# Myosin light chain 4 (MYL4), Bos taurus

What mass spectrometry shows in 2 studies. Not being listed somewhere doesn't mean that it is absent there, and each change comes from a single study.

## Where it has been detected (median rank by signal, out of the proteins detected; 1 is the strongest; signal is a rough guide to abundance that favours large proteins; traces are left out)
- arcuate nucleus	no. 1400 of 4300 (1 study)

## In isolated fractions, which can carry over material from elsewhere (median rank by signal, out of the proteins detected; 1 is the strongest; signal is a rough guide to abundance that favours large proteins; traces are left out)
- oviduct, decellularized extracellular matrix	no. 300 of 2500 (1 study)

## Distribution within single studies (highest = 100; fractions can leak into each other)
- oviduct decellularized extracellular matrix 100, ovarian medulla decellularized extracellular matrix 7

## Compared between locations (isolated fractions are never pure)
- Bos taurus decellularized extracellular matrix | endometrium vs oviduct | 28-fold lower (n=10)